## vdac2 (Non-selective voltage-gated ion channel VDAC2) in Xenopus laevis

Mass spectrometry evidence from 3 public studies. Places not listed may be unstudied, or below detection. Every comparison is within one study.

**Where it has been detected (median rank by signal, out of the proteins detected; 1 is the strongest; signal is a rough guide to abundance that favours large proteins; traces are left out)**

• animal cap blastomeres | #91 of 740 (1 study)
• oocytes | #2400 of 5100 (1 study)

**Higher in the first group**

• Polk depletion vs mock depletion, on UV-C treated sperm chromatin [chromatin-bound proteins from sperm chromatin incubated in Xenopus laevis egg extract]: 2x (n=4)
• Rev1 depletion vs mock depletion, on UV-C treated sperm chromatin [chromatin-bound proteins from sperm chromatin incubated in Xenopus laevis egg extract]: 2x (n=4)